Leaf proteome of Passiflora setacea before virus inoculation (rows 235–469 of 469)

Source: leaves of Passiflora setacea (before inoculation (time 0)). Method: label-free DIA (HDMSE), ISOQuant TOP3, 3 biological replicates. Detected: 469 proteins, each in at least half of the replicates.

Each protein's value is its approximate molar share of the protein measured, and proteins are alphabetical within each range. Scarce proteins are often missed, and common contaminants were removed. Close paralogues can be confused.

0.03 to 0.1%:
gene	description
A9PC18	glutamine synthetase
A9PC77	40S ribosomal protein SA
A9PEI3	acetyl-CoA C-acyltransferase
A9PEY8	Carbonic anhydrase
A9PFR8	Glycoside hydrolase
A9PGE4	3-hydroxyacyl-[acyl-carrier-protein] dehydratase
A9PGH7	NADP-dependent glyceraldehyde-3-phosphate dehydrogenase
A9PGV9	NADP-dependent oxidoreductase domain-containing protein
A9PHJ4	14-3-3 domain-containing protein
CCOAOMT2	Caffeoyl-CoA O-methyltransferase 2
METK5	S-adenosylmethionine synthase 5
POPTR_0018s14250g	Biotin carboxylase 2, chloroplastic
POPTR_001G004500v3	Mitochondrial substrate carrier family protein
POPTR_001G004600v3	Tubulin alpha chain
POPTR_001G015400v3	Lipoxygenase
POPTR_001G015500v3	Lipoxygenase
POPTR_001G019400v3	ADP/ATP translocase
POPTR_001G051700v3	dihydroxy-acid dehydratase
POPTR_001G162900v3	Proteasome subunit alpha type
POPTR_001G197900v3	RNA helicase
POPTR_001G218700v3	Uncharacterized protein
POPTR_001G249200v3	ThiC-associated domain-containing protein
POPTR_001G251700v3	Peptidyl-prolyl cis-trans isomerase
POPTR_001G253300v3	Uncharacterized protein
POPTR_001G304000v3	Polyadenylate-binding protein
POPTR_001G321600v3	Uncharacterized protein
POPTR_001G351400v3	peptidylprolyl isomerase
POPTR_001G371900v3	Ferredoxin--NADP reductase, chloroplastic
POPTR_002G012000v3	Uncharacterized protein
POPTR_002G021500v3	Peptidyl-prolyl cis-trans isomerase
POPTR_002G033900v3	Proteasome subunit alpha type
POPTR_002G034100v3	Uncharacterized protein
POPTR_002G047100v3	Uncharacterized protein
POPTR_002G066200v3	Uncharacterized protein
POPTR_002G069000v3	Fructose-1,6-bisphosphatase, cytosolic
POPTR_002G082300v3	Delta-aminolevulinic acid dehydratase
POPTR_002G099800v3	Uncharacterized protein
POPTR_002G124200v3	Uncharacterized protein
POPTR_002G189900v3	aldehyde dehydrogenase (NAD(+))
POPTR_002G214100v3	Uncharacterized protein
POPTR_002G220200v3	AAA+ ATPase domain-containing protein
POPTR_002G239700v3	Photosystem I reaction center subunit XI, chloroplastic
POPTR_002G252900v3	Uncharacterized protein
POPTR_003G055800v3	Uncharacterized protein
POPTR_003G072800v3	Pectinesterase
POPTR_003G113500v3	Elongation factor G, mitochondrial
POPTR_003G161900v3	Uncharacterized protein
POPTR_003G173900v3	Uncharacterized protein
POPTR_003G204600v3	ADP/ATP translocase
POPTR_003G220300v3	Tubulin alpha chain
POPTR_004G003200v3	Plastid lipid-associated protein/fibrillin conserved domain-containing protein
POPTR_004G009600v3	Aminomethyltransferase
POPTR_004G053400v3	Mg-protoporphyrin IX chelatase
POPTR_004G085400v3	Uncharacterized protein
POPTR_004G089300v3	Uncharacterized protein
POPTR_004G117800v3	UDP-arabinopyranose mutase
POPTR_004G142300v3	Peptidase M16C associated domain-containing protein
POPTR_004G173700v3	Uncharacterized protein
POPTR_004G195800v3	Geranylgeranyl diphosphate reductase, chloroplastic
POPTR_004G204300v3	Isopropylmalate dehydrogenase-like domain-containing protein
POPTR_004G210000v3	Uncharacterized protein
POPTR_005G015100v3	Uncharacterized protein
POPTR_005G083100v3	Uncharacterized protein
POPTR_005G092600v3	ATP-dependent Clp protease proteolytic subunit
POPTR_005G108100v3	Aconitate hydratase
POPTR_005G140800v3	Uncharacterized protein
POPTR_006G031000v3	26S proteasome regulatory subunit 6B homolog
POPTR_006G038400v3	Uncharacterized protein
POPTR_006G078200v3	Uncharacterized protein
POPTR_006G083100v3	Uncharacterized protein
POPTR_006G100500v3	PdxS/SNZ N-terminal domain-containing protein
POPTR_006G114800v3	Uncharacterized protein
POPTR_006G123200v3	S-adenosylmethionine synthase
POPTR_006G136700v3	Sucrose synthase
POPTR_006G160600v3	lactoylglutathione lyase
POPTR_006G181500v3	Ribosomal protein L5 C-terminal domain-containing protein
POPTR_006G184500v3	Cytosol aminopeptidase domain-containing protein
POPTR_006G216600v3	Uncharacterized protein
POPTR_006G236500v3	Malic enzyme
POPTR_006G253100v3	RNA helicase
POPTR_006G260200v3	Aspartate aminotransferase
POPTR_007G009100v3	Malate dehydrogenase
POPTR_007G069600v3	Uncharacterized protein
POPTR_007G142400v3	Enoyl reductase (ER) domain-containing protein
POPTR_007G143800v3	Enoyl reductase (ER) domain-containing protein
POPTR_008G013700v3	Glycoside hydrolase family 3 N-terminal domain-containing protein
POPTR_008G020200v3	argininosuccinate synthase
POPTR_008G037700v3	N-acetyltransferase domain-containing protein
POPTR_008G055500v3	Uncharacterized protein
POPTR_008G077400v3	phosphoglycolate phosphatase
POPTR_008G102800v3	Uncharacterized protein
POPTR_008G107600v3	dihydrolipoyl dehydrogenase
POPTR_008G112700v3	Uncharacterized protein
POPTR_008G113700v3	6-phosphogluconate dehydrogenase, decarboxylating
POPTR_008G132500v3	phosphoglucomutase (alpha-D-glucose-1,6-bisphosphate-dependent)
POPTR_008G135700v3	Uncharacterized protein
POPTR_008G144100v3	AAA+ ATPase domain-containing protein
POPTR_008G159400v3	MPBQ/MBSQ family SAM-binding methyltransferase profile domain-containing protein
POPTR_008G192500v3	Pyruvate dehydrogenase E1 component subunit alpha
POPTR_009G013400v3	Uncharacterized protein
POPTR_009G056900v3	40S ribosomal protein S8
POPTR_009G115000v3	Uncharacterized protein
POPTR_009G125100v3	Uncharacterized protein
POPTR_009G133800v3	Proteasome subunit alpha type
POPTR_009G143000v3	NmrA-like domain-containing protein
POPTR_009G152800v3	Uncharacterized protein
POPTR_010G038400v3	Uncharacterized protein
POPTR_010G100500v3	Glutamate decarboxylase
POPTR_010G125800v3	Galactose mutarotase N-terminal barrel domain-containing protein
POPTR_010G145800v3	Uncharacterized protein
POPTR_010G153500v3	S-adenosylmethionine synthase
POPTR_010G180400v3	Uncharacterized protein
POPTR_010G205800v3	Uncharacterized protein
POPTR_010G210200v3	Uncharacterized protein
POPTR_010G224300v3	Uncharacterized protein
POPTR_010G253500v3	V-type proton ATPase catalytic subunit A
POPTR_010G255200v3	Alpha-galactosidase
POPTR_011G152200v3	Starch synthase, chloroplastic/amyloplastic
POPTR_012G017600v3	Uncharacterized protein
POPTR_012G034000v3	Pyruvate kinase
POPTR_012G068800v3	Geranylgeranyl diphosphate reductase, chloroplastic
POPTR_012G070600v3	DUF1118 domain-containing protein
POPTR_012G080900v3	Uncharacterized protein
POPTR_012G095300v3	adenylate kinase
POPTR_012G101100v3	UDP-arabinopyranose mutase
POPTR_012G102400v3	GH18 domain-containing protein
POPTR_012G106500v3	Alpha-mannosidase
POPTR_012G123500v3	Proteasome endopeptidase complex
POPTR_012G129300v3	phosphopyruvate hydratase
POPTR_013G018000v3	Uncharacterized protein
POPTR_013G055600v3	Uncharacterized protein
POPTR_013G161500v3	CBS domain-containing protein
POPTR_014G022800v3	D-3-phosphoglycerate dehydrogenase
POPTR_014G049400v3	Uncharacterized protein
POPTR_014G071700v3	Uncharacterized protein
POPTR_014G079900v3	Uncharacterized protein
POPTR_014G138100v3	Elongation factor Tu
POPTR_014G153400v3	Aconitate hydratase
POPTR_014G164900v3	Uncharacterized protein
POPTR_015G032600v3	EF-hand domain-containing protein
POPTR_015G038800v3	Tubulin beta chain
POPTR_015G060300v3	UDP-arabinopyranose mutase
POPTR_015G064200v3	Aldehyde dehydrogenase domain-containing protein
POPTR_015G070600v3	Uncharacterized protein
POPTR_015G092800v3	adenylate kinase
POPTR_015G098600v3	Uncharacterized protein
POPTR_015G147300v3	Uncharacterized protein
POPTR_016G025000v3	Uncharacterized protein
POPTR_016G025500v3	Uncharacterized protein
POPTR_016G101100v3	Uncharacterized protein
POPTR_017G001200v3	Guanosine nucleotide diphosphate dissociation inhibitor
POPTR_017G017500v3	Peptidylprolyl isomerase
POPTR_017G072800v3	Uncharacterized protein
POPTR_017G081000v3	Tubulin alpha chain
POPTR_017G102000v3	malate dehydrogenase
POPTR_017G108200v3	Uncharacterized protein
POPTR_017G146600v3	Histidine kinase/HSP90-like ATPase domain-containing protein
POPTR_018G022200v3	Aspartate aminotransferase
POPTR_018G053700v3	Uncharacterized protein
POPTR_018G106800v3	Uncharacterized protein
POPTR_019G024600v3	GDSL-motif lipase/hydrolase family protein
POPTR_0743s002101g	Uncharacterized protein
POPTR_T017600v3	6-phosphogluconate dehydrogenase, decarboxylating
POPTR_T081100v3	Uncharacterized protein

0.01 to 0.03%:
gene	protein
POPTR_001G010800v3	Formate--tetrahydrofolate ligase
POPTR_001G028200v3	Uncharacterized protein
POPTR_001G095800v3	6-phosphogluconate dehydrogenase, decarboxylating
POPTR_001G285500v3	Heat shock 70 kDa protein, mitochondrial
POPTR_001G383500v3	Uncharacterized protein
POPTR_001G456800v3	Thioredoxin reductase
POPTR_001G468100v3	Fructose-bisphosphate aldolase
POPTR_002G031400v3	Uncharacterized protein
POPTR_002G186300v3	Protoporphyrinogen oxidase
POPTR_002G234000v3	NADP-dependent oxidoreductase domain-containing protein
POPTR_002G234300v3	Uncharacterized protein
POPTR_003G004000v3	Uncharacterized protein
POPTR_003G040800v3	Uncharacterized protein
POPTR_003G112900v3	Uncharacterized protein
POPTR_003G181200v3	40S ribosomal protein S12
POPTR_004G074900v3	Isocitrate dehydrogenase
POPTR_004G189900v3	UDP-glucuronate decarboxylase
POPTR_004G195300v3	T-complex protein 1 subunit eta
POPTR_005G157700v3	Uncharacterized protein
POPTR_005G164500	14-3-3 domain-containing protein
POPTR_006G000300v3	Ras-related protein Rab11C
POPTR_006G032000v3	Uncharacterized protein
POPTR_006G034300v3	PsbP C-terminal domain-containing protein
POPTR_007G011200v3	Uncharacterized protein
POPTR_007G060900v3	Aconitate hydratase
POPTR_007G146600v3	Guanosine nucleotide diphosphate dissociation inhibitor
POPTR_008G002500v3	Pyruvate kinase
POPTR_008G067300v3	Chlorophyll a-b binding protein, chloroplastic
POPTR_008G161600v3	Uncharacterized protein
POPTR_008G169100v3	Uncharacterized protein
POPTR_008G187400v3	Aminotransferase class I/classII large domain-containing protein
POPTR_009G031200v3	Uncharacterized protein
POPTR_010G058100v3	Proteasome subunit beta type
POPTR_010G065100v3	Aconitase/3-isopropylmalate dehydratase large subunit alpha/beta/alpha domain-containing protein
POPTR_010G117900v3	Fructose-bisphosphate aldolase
POPTR_010G162800v3	Eukaryotic translation initiation factor 5A
POPTR_010G197200v3	Uncharacterized protein
POPTR_011G003800v3	F-ATPase gamma subunit
POPTR_011G007600v3	Uncharacterized protein
POPTR_011G098600v3	Uncharacterized protein
POPTR_012G036200v3	Succinate--CoA ligase
POPTR_013G043000v3	Uncharacterized protein
POPTR_013G061800v3	Uncharacterized protein
POPTR_013G085700v3	4-hydroxy-4-methyl-2-oxoglutarate aldolase
POPTR_014G032900v3	MPN domain-containing protein
POPTR_014G177500v3	Carboxypeptidase
POPTR_015G041300v3	Glycoside hydrolase
POPTR_015G065900v3	Uncharacterized protein
POPTR_015G111000v3	Glutamate dehydrogenase
POPTR_016G004200v3	Phosphoglycolate phosphatase
POPTR_018G061300v3	RNA helicase
POPTR_T134200v3	Uncharacterized protein

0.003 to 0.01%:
id	protein
A9PFU3	S-adenosylmethionine synthase
A9PHI5	33 kDa subunit of oxygen evolving system of photosystem II
POPTR_001G040100v3	Uncharacterized protein
POPTR_002G109200v3	Serine hydroxymethyltransferase
POPTR_002G215900v3	Elongation factor Tu
POPTR_004G075200v3	Glutamate decarboxylase
POPTR_006G094400v3	fructose-bisphosphatase
POPTR_009G129500v3	Uncharacterized protein
POPTR_012G078700v3	aldehyde dehydrogenase (NAD(+))
POPTR_012G095200v3	Aspartyl aminopeptidase
POPTR_012G134900v3	Uncharacterized protein
POPTR_015G092700v3	Uncharacterized protein
POPTR_016G028000v3	Uncharacterized protein
POPTR_018G046600v3	Malic enzyme
POPTR_018G109700v3	Uncharacterized protein
POPTR_T059200v3	Glutamate decarboxylase
POPTR_T147900v3	Uncharacterized protein

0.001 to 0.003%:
gene	protein_name
POPTR_001G102400v3	Uncharacterized protein
POPTR_010G218600v3	Elongation factor 1-alpha